Title: PF3D7_1443500, Poly(A)-specific ribonuclease PARN, putative in Plasmodium falciparum [Q8IL36]

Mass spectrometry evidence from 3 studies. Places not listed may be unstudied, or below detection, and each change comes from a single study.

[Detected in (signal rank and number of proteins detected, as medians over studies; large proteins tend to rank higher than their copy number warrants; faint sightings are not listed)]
- cultured cells	#2000 of 3500 (1 study)
- asexual blood stage (Plasmodium falciparum with Homo sapiens)	#2700 of 5900 (1 study)
- gametocytes	#2800 of 4300 (1 study)

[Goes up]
- GD1 knockout vs wild type, day 3, in Plasmodium falciparum gametocytes in cultured human red blood cells: 1.6× (n=5)

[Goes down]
- DPL deletion vs wild type, day 6, in Plasmodium falciparum IGP2 gametocytes in cultured human red blood cells: 1.6× (n=4)
- DPL deletion vs wild type, day 9, in Plasmodium falciparum IGP2 gametocytes in cultured human red blood cells: 2× (n=4)
- DPL deletion vs wild type, day 12, in Plasmodium falciparum IGP2 gametocytes in cultured human red blood cells: 1.8× (n=4)